# SAUSA300_2327 Pyridoxamine 5'-phosphate oxidase N-terminal domain-containing protein, Staphylococcus aureus

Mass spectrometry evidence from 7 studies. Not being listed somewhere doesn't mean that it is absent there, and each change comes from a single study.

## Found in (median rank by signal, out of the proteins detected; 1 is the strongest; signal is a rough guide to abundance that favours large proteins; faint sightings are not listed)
* cultured cells	#350 of 1400 (7 studies, 210 to 540)

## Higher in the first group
* 6 h vs 3 h of growth, in cells of Staphylococcus aureus USA300 LAC grown in TSB: 2.2x (n=4)
* 16 h vs 3 h of growth, in cells of Staphylococcus aureus USA300 LAC grown in TSB: 5.3x (n=4)

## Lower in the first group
* 6 µM L15 (5 h) vs DMSO, in Staphylococcus aureus USA300 Lac (JE2) cells: 1.8x (n=4)
* cefazolin (16 µg/mL) vs untreated, in Staphylococcus aureus USA300 JE2 cultures in BHI broth: 1.6x (n=3)
* growth in milk vs growth on BHI, in Staphylococcus aureus JE2 (MRSA) cultures grown on agar: 1.8x (n=5)